# Bos taurus GOLGA3, Golgin A3 [E1B970]

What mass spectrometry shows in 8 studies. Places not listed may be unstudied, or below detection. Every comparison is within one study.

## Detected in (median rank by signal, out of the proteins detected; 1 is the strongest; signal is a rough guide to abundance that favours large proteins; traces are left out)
- testis  #320 of 4400 (1 study)
- 4-6 cell embryo  #330 of 1600 (1 study)
- embryo  #440 of 1700 (1 study)
- 8-12 cell embryo  #470 of 1600 (1 study)
- arcuate nucleus  #1100 of 4300 (1 study)
- kidney  #1300 of 5200 (1 study)
- anterior pituitary  #1200 of 3800 (1 study)
- MDBK cells  #1100 of 3100 (1 study)
- MDBK cells (Bos taurus with Caprine alphaherpesvirus 1)  #1100 of 3100 (1 study)

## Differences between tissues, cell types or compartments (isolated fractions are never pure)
- endometrium vs oviduct — Bos taurus decellularized extracellular matrix — 1.9-fold higher (n=10)